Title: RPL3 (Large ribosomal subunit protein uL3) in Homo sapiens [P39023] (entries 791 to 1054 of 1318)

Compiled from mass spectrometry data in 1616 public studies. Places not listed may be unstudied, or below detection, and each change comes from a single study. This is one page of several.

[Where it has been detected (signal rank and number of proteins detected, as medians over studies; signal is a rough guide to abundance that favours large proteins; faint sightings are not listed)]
* peripheral blood leukocytes: #860 of 4100 (1 study)
* mitral valve: #740 of 3000 (1 study)
* cervix: #300 of 460 (1 study)
* dorsolateral prefrontal cortex: #750 of 2800 (1 study)
* femoral artery: #860 of 3600 (1 study)
* brain: #1000 of 4900 (4 studies, 140 to 3000)
* jejunal mucosa: #1200 of 6400 (1 study)
* dentate gyrus: #1000 of 4900 (1 study)
* bronchoalveolar lavage fluid: #1000 of 4600 (1 study)
* trigeminal ganglion: #720 of 2300 (1 study)
* kidney tubules: #1100 of 5000 (1 study)
* adrenal medulla: #750 of 2400 (1 study)
* MCF7-TR cells: #550 of 1300 (1 study)
* teratoma: #900 of 3400 (1 study)
* placenta: #700 of 2100 (2 studies, 370 to 1000)
* blood neutrophils: #960 of 3800 (9 studies, middle half 910 to 1200)
* BJ fibroblasts: #780 of 2500 (1 study)
* meninges: #840 of 2800 (2 studies, 600 to 1100)
* sural nerve: #480 of 920 (1 study)
* OSU-CLL cells: #460 of 840 (1 study)
* right atrial appendage: #1000 of 3900 (1 study)
* RERF-LC-KJ cells: #930 of 3300 (1 study)
* Hs68 cells: #560 of 1200 (1 study)
* temporal cortex: #1100 of 4800 (2 studies, 1100 to 1200)
* ileal surface epithelium: #540 of 1100 (1 study)
* tear fluid and conjunctival cells: #550 of 1100 (1 study)
* sperm: #860 of 2600 (9 studies, middle half 660 to 950)
* colon submucosa/wall: #930 of 3000 (1 study)
* glomerulus: #920 of 2900 (2 studies, 440 to 1400)
* outer foreskin: #420 of 600 (1 study)
* sensorimotor cortex: #980 of 3200 (1 study)
* oocytes: #760 of 1900 (1 study)
* NCM460 cells: #640 of 1300 (1 study)
* middle temporal gyrus: #1000 of 3200 (1 study)
* intervertebral disc: #650 of 1400 (1 study)
* saliva (microbial community with Homo sapiens): #600 of 1100 (1 study)
* hippocampus: #1200 of 4100 (4 studies, 230 to 1800)
* pancreatic tumor stroma: #790 of 1900 (1 study)
* tear fluid: #950 of 2700 (6 studies, 410 to 1200)
* AML blasts: #1400 of 5800 (2 studies, 140 to 2700)
* small intestine epithelium: #550 of 890 (1 study)
* brainstem: #1200 of 4000 (1 study)
* epithelium overlying fibroblastic foci: #930 of 2500 (1 study)
* small airway: #950 of 2600 (1 study)
* white matter: #1100 of 3600 (3 studies, 700 to 1400)
* cerebellum: #1100 of 3700 (5 studies, 590 to 2000)
* infrarenal aorta: #900 of 2300 (1 study)
* ocular surface: #760 of 1600 (1 study)
* outer annulus fibrosus: #760 of 1500 (1 study)
* upper respiratory tract swabs (Homo sapiens with Severe acute respiratory syndrome coronavirus 2): #690 of 1200 (1 study)
* telencephalic organoids: #1500 of 5900 (1 study)
* dental plaque (microbial community with Homo sapiens): #1000 of 2500 (1 study)
* neutrophils: #1100 of 2900 (5 studies, 790 to 1500)
* left ventricle: #1500 of 5000 (5 studies, 1300 to 3000)
* thrombus: #1000 of 2300 (1 study)
* medulla oblongata: #1200 of 2900 (1 study)
* alveoli: #850 of 1400 (1 study)
* hepatocyte-like cells: #1300 of 3300 (1 study)
* substantia nigra: #1600 of 5000 (2 studies, 580 to 2700)
* occipital cortex: #1400 of 3800 (1 study)
* anus: #1200 of 2600 (1 study)
* temporal lobe: #1500 of 3800 (1 study)
* semen: #1100 of 1800 (1 study)
* parietal cortex: #1600 of 3700 (1 study)
* heart: #1700 of 4200 (3 studies, 490 to 2100)
* HBLAK cells: #1300 of 2400 (1 study)
* seminal vesicle: #1200 of 1800 (1 study)
* frontal cortex: #1700 of 3700 (5 studies, 950 to 2100)
* PANC-1 and stellate cell co-culture: #1400 of 2200 (1 study)
* myocardium: #1600 of 2800 (1 study)
* appendix: #1400 of 2000 (1 study)
* soleus muscle: #2100 of 3600 (1 study)
* blood: #2000 of 3400 (1 study)
* ABC-1 cells: #2000 of 3300 (1 study)
* skeletal muscle: #2000 of 3200 (3 studies, 950 to 2300)
* interventricular septum: #2700 of 5400 (1 study)
* motor cortex: #2100 of 3000 (1 study)

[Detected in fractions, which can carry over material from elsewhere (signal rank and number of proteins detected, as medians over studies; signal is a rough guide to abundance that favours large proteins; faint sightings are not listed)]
* HEK293 cells, polysome fractions 11-20: #4 of 2300 (1 study)
* HEK293 cells, polysome fractions 9-10: #5 of 2900 (1 study)
* HEK293T cells, microsomes: #12 of 6400 (1 study)
* H1299 cells, nuclear inclusions: #11 of 3300 (1 study)
* IGR37 cells, insoluble secretome fraction: #9 of 420 (1 study)
* NGP cells, plasma membrane: #33 of 5500 (1 study)
* PNT2 cells, membranes: #29 of 3000 (1 study)
* HEK293T cells, extracellular vesicles: #26 of 2300 (4 studies, 19 to 68)
* rhabdomyosarcoma cells, membranes: #42 of 4500 (1 study)
* Huh7 cells, polysomes: #20 of 990 (1 study)
* fibroblasts, organelles: #54 of 6700 (1 study)
* myoblasts, membranes: #37 of 3000 (1 study)
* fibroblasts, organelles (Homo sapiens with Murine respirovirus): #56 of 6700 (1 study)
* Huh7 cells, polysomes (Homo sapiens with Poliovirus): #22 of 990 (1 study)
* SupT1 cells, virions (Homo sapiens with Human immunodeficiency virus 1): #14 of 370 (1 study)
* SW1353 cells, ribosomes: #14 of 360 (1 study)
* virions (Zaire ebolavirus with Homo sapiens): #44 of 3300 (1 study)
* SK-BR-3 cells, membranes: #40 of 2500 (1 study)
* HEK293F cells, sucrose cushion pellet: #38 of 2000 (1 study)
* fibroblasts, ribosomes: #17 of 400 (1 study)
* appendix, lysosome-enriched fraction: #42 of 2100 (1 study)
* MOLM-14 cells, extracellular vesicles: #49 of 2800 (1 study)
* Huh7 cells, polysomes (Homo sapiens with Dengue virus): #29 of 880 (1 study)
* Huh7 cells, cytoplasm: #76 of 5700 (1 study)
* kidney organoids, cellular fraction: #70 of 4100 (1 study)
* MOLM-13 cells, mitochondria: #52 of 2100 (1 study)
* MT-2 cells, culture medium (Homo sapiens with human T-lymphotropic virus 1): #33 of 830 (1 study)
* IMR-90 cells, insoluble fraction: #100 of 7300 (1 study)
* engineered vascular tissue, ECM-enriched extract (guanidine): #110 of 7800 (1 study)
* HEK293F cells, cytoplasm: #100 of 5700 (1 study)
* HT-1197 cells, amyloid fraction: #52 of 1500 (1 study)
* mammary epithelial cells, ribosomes: #42 of 880 (1 study)
* NCCIT cells, membranes: #84 of 3400 (1 study)
* Huh7 cells, polysomes (Homo sapiens with Zika virus): #45 of 960 (1 study)
* AC16 cells, extracellular vesicles: #66 of 2000 (1 study)
* glioblastoma cells, mitochondria-associated membranes: #130 of 7500 (1 study)
* iPSC-derived astrocytes, extracellular vesicles (Homo sapiens with JC polyomavirus): #91 of 3600 (1 study)
* fibroblasts, nucleus (Homo sapiens with Murine respirovirus): #130 of 6600 (1 study)
* KE-37 cells, centrosomes: #89 of 3000 (1 study)
* fibroblasts, nucleus: #130 of 6600 (1 study)
* L363 cells, cell surface: #92 of 3000 (1 study)
* HEK293 cells, Sarkosyl-soluble fraction: #99 of 3300 (1 study)
* melanoma cells, 60S ribosomal subunits: #24 of 200 (1 study)
* Huh7 cells, nucleus: #110 of 4200 (1 study)
* MRC-5 cells, membranes: #94 of 2800 (1 study)
* kidney organoids, extracellular matrix: #110 of 3500 (1 study)
* coronary artery endothelial cells, nucleus: #61 of 1200 (1 study)
* metastatic melanoma tissue, extracellular vesicles: #140 of 6000 (1 study)
* RT4 cells, amyloid fraction: #66 of 1300 (1 study)
* NCI-H358 tumoroids, extracellular matrix extract: #95 of 2500 (1 study)
* BLaER1 cells, chromatin: #130 of 4800 (1 study)
* HEK293T cells, virus-like particles: #19 of 93 (1 study)
* MM.1S cells, cell surface: #110 of 2900 (1 study)
* AMO-1 cells, cell surface: #100 of 2600 (3 studies, 100 to 300)
* Kelly cells, plasma membrane: #120 of 3400 (1 study)
* K562 cells, extracellular vesicles: #87 of 1700 (2 studies, 43 to 130)
* KG-1a cells, SMA-resistant membranes: #110 of 2700 (1 study)
* liver, microsomes: #130 of 3800 (1 study)
* C-33 A cells, cytoplasm: #100 of 2300 (1 study)
* iPSC-derived cardiac fibroblast matrix, decellularized extracellular matrix: #160 of 5700 (1 study)
* HCT116 cells, membranes: #120 of 3100 (2 studies, 100 to 140)
* MDA-MB-231 cells, nucleus: #150 of 4600 (1 study)
* lung fibroblasts, extracellular matrix: #65 of 850 (1 study)
* IMR-5 cells, plasma membrane: #150 of 4500 (1 study)
* RPE-1 cells, cell-derived extracellular matrix: #78 of 1200 (1 study)
* U2OS cells, microtubule-enriched residue: #120 of 2800 (1 study)
* HEK293T cells, polyG inclusions: #52 of 520 (1 study)
* HIPEC cells, extracellular vesicles (Homo sapiens with Human betaherpesvirus 5): #110 of 2300 (1 study)
* HEK293 cells, extracellular vesicles: #64 of 770 (1 study)
* ARH-77 cells, cell surface: #120 of 2500 (1 study)
* HEK293 cells, cytosol: #110 of 2200 (2 studies, 48 to 170)
* LAPC-4 cells, extracellular vesicles: #180 of 5600 (1 study)
* HEK293F cells, microsomes: #140 of 3500 (1 study)
* BEL-1 cells, cell surface: #120 of 2300 (1 study)
* HEK293F cells, cytosol: #130 of 2900 (1 study)
* 16HBE14o- cells, microvesicles: #150 of 3800 (1 study)
* lung, insoluble fraction: #92 of 1400 (1 study)
* SH-SY5Y cells, extracellular neuromelanin-like granules: #110 of 1900 (1 study)
* RPE1 cells, DNA-protein cross-links: #120 of 2200 (1 study)
* HEK293 cells, nucleoplasm: #150 of 3700 (2 studies, 89 to 220)
* HEK293T cells, FUS droplets: #120 of 2400 (1 study)
* fetal cortex cerebroids, soluble ECM fraction: #130 of 2800 (1 study)
* KBM-7 cells, chromatin: #150 of 3200 (1 study)
* Jurkat cells, extracellular vesicles: #140 of 3100 (2 studies, 130 to 160)
* SH-SY5Y cells, plasma membrane: #180 of 4600 (1 study)
* OE21 cells, culture medium: #95 of 1200 (1 study)
* colorectal cancer cell lines, culture medium: #180 of 4100 (1 study)
* KOPN-8 cells, cell surface: #130 of 2100 (1 study)
* iPSC-derived cortical neurons, insoluble fraction: #160 of 3200 (1 study)
* KM12L4a cells, culture medium: #150 of 2700 (1 study)
* vascular smooth muscle cells, extracellular vesicles: #180 of 3900 (1 study)
* endothelial cells, extracellular vesicles: #95 of 1100 (1 study)
* Caco-2 cells, membranes: #150 of 2600 (1 study)
* HCT116 cells, mitochondria: #150 of 2700 (1 study)
* MEG-01 cells, secretome: #140 of 2300 (1 study)
* MIA PaCa-2 cells, membranes: #140 of 2300 (1 study)
* endometrial tumor, extracellular vesicles: #90 of 900 (1 study)
* prostate cancer cells, culture medium: #180 of 3600 (2 studies, 160 to 190)
* Expi293F cells, ribosomes: #61 of 410 (1 study)
* breast cancer bone metastatic cells, Dact1 condensates: #100 of 1100 (1 study)
* PC-3 cells, membranes: #220 of 4600 (1 study)
* melanoma cells, 80S monosomes: #50 of 250 (1 study)
* trophectoderm stem cells, nanovesicles: #140 of 2100 (1 study)
* EBV B lymphoblastoid cells, cell surface: #170 of 2700 (1 study)
* HCT116 cells, nucleoli: #100 of 970 (1 study)
* NBL-S cells, plasma membrane: #230 of 4800 (1 study)
* 16HBE14o- cells, microvesicles (Homo sapiens with Mycobacteroides abscessus): #220 of 4500 (1 study)
* placental mesenchymal stromal cells, extracellular vesicles: #100 of 880 (1 study)
* K562 cells, mitochondria insoluble fraction: #180 of 2700 (1 study)
* 16HBE14o- cells, extracellular vesicles: #99 of 830 (1 study)
* RS4;11 cells, cell surface: #180 of 2600 (1 study)
* HIPEC cells, extracellular vesicles: #160 of 2200 (1 study)
* BEAS-2B cells, cytoplasm: #220 of 3800 (1 study)
* HCT116 cells, nucleus: #200 of 3100 (4 studies, 95 to 290)
* BV-173 cells, cell surface: #180 of 2500 (1 study)
* cerebral cortex, microvessels: #270 of 6100 (1 study)
* RPE1 cells, chromatin: #240 of 4600 (1 study)
* virions (Human betaherpesvirus 5 with Homo sapiens): #170 of 2300 (2 studies, 160 to 180)
* melanoma cells, 40S ribosomal subunits: #77 of 460 (1 study)
* HEK293F cells, nucleus: #260 of 5100 (1 study)
* cancer-associated fibroblasts, culture medium: #230 of 4100 (1 study)
* MCF-7 cells, extracellular vesicles: #170 of 2100 (3 studies, 25 to 230)
* MDA-MB-231 cells, cytosol: #240 of 4200 (1 study)
* MDA-MB-231 cells, extracellular vesicles: #160 of 1900 (5 studies, 42 to 520)
* HEK293 cells, exported nanoparticle-condensate complexes: #190 of 2500 (1 study)
* liver, low-speed pellet: #230 of 3600 (1 study)
* RPMI 8226 cells, cell surface: #210 of 2900 (2 studies, 140 to 280)
* Ewing sarcoma xenograft tumors, plasma membrane (Homo sapiens with Mus musculus): #170 of 1800 (1 study)
* PANC-1 cells, extracellular vesicles: #200 of 2500 (1 study)
* pancreatic cancer cell lines, nucleus: #210 of 2800 (1 study)
* HAP1 cells, mitochondria: #210 of 2700 (1 study)
* T128 cells, cell surface: #210 of 2800 (1 study)
* HCT116 cells, cytoplasm: #220 of 3000 (2 studies, 93 to 340)
* placenta, extracellular matrix: #130 of 1100 (1 study)
* breast, extracellular matrix: #93 of 540 (1 study)
* U2OS cells, mitochondria: #180 of 2100 (1 study)
* breast fibroblasts, extracellular vesicles: #140 of 1100 (1 study)
* OMM2.5 cells, extracellular vesicles: #160 of 1600 (1 study)
* NLF cells, plasma membrane: #270 of 4300 (1 study)
* pancreatic cancer stem cells, culture medium: #150 of 1400 (1 study)
* pancreatic cancer cell lines, cell surface: #250 of 3600 (1 study)
* U2OS cells, chromatin: #250 of 3600 (2 studies, 170 to 330)
* BEAS-2B cells, nucleus: #250 of 3600 (1 study)
* U-87 MG cells, histones: #75 of 320 (1 study)
* A3.01 cells, extracellular vesicles: #120 of 770 (1 study)
* lung cancer cell lines, culture medium: #280 of 4100 (1 study)
* engineered vascular tissue, soluble extract: #390 of 8100 (1 study)
* SH-SY5Y cells, cell surface: #210 of 2300 (1 study)
* HL-60 cells, nucleus: #170 of 1600 (2 studies, 170 to 180)
* K562 cells, mitochondria soluble fraction: #200 of 2200 (1 study)
* HEK293T cells, mitoribosomes: #110 of 580 (1 study)
* lung adenocarcinoma cell lines, membranes: #210 of 2200 (1 study)
* pancreatic cancer cells, culture medium: #160 of 1300 (1 study)
* NCI-H358 cells in decellularized lung scaffold, extracellular matrix extract (Homo sapiens with Rattus norvegicus): #240 of 3000 (1 study)
* iPSC-derived motor neurons, synaptosomes: #260 of 3300 (1 study)
* TOM-1 cells, cell surface: #220 of 2300 (1 study)
* RL95-2 cells, extracellular vesicles: #170 of 1400 (1 study)
* SUP-B15 cells, cell surface: #220 of 2300 (1 study)
* MDA-MB-231 cells, culture medium: #250 of 3000 (1 study)
* SiHa cells, cytoplasm: #220 of 2200 (1 study)
* apoptotic bodies, extracellular vesicles: #220 of 2200 (1 study)
* bronchial epithelial cells, mucus: #300 of 4000 (1 study)
* iPSC-derived astrocytes, extracellular vesicles: #290 of 3600 (1 study)
* REH cells, cell surface: #240 of 2300 (1 study)
* THP-1 macrophages, lipid droplets: #200 of 1600 (1 study)
* Jurkat cells, SMA-resistant membranes: #200 of 1500 (1 study)
* ARPE-19 cells, early endosomes: #260 of 2600 (1 study)
* BJ fibroblasts, protein aggregates: #200 of 1500 (1 study)
* SEM cells, cell surface: #250 of 2400 (1 study)
* CD138+ myeloma plasma cells, cell surface: #120 of 510 (1 study)
* neuroblastoma xenograft, plasma membrane: #340 of 4300 (1 study)
* foreskin fibroblasts, cytoplasm: #400 of 5900 (1 study)
* MRC-5 cells, extracellular vesicles: #150 of 830 (1 study)
* ARPE-19 cells, late endosomes: #260 of 2400 (1 study)
* natural killer cells, extracellular vesicles: #140 of 700 (1 study)
* brain microvascular endothelial cells, extracellular vesicles (Homo sapiens with Escherichia coli): #190 of 1200 (1 study)
* HAP1 cells, nucleus: #270 of 2400 (1 study)
* SK-N-BE(2)-C cells, plasma membrane: #380 of 4900 (1 study)
* naive pluripotent stem cells, chromatin: #410 of 5600 (1 study)
* HEK293 cells, mitochondria: #320 of 3100 (6 studies, 240 to 1100)
* DOK cells, migrasomes: #270 of 2300 (1 study)
* pancreatic cancer cell lines, culture medium: #310 of 2900 (2 studies, 240 to 380)
* fibroblasts, cytosol: #450 of 6100 (1 study)
* PC-3 cells, extracellular vesicles: #340 of 3600 (1 study)
* CD4+ T cells, cell surface: #120 of 420 (1 study)
* U937 cells, culture medium: #270 of 2100 (1 study)
* adipocytes, mitochondria: #260 of 2000 (1 study)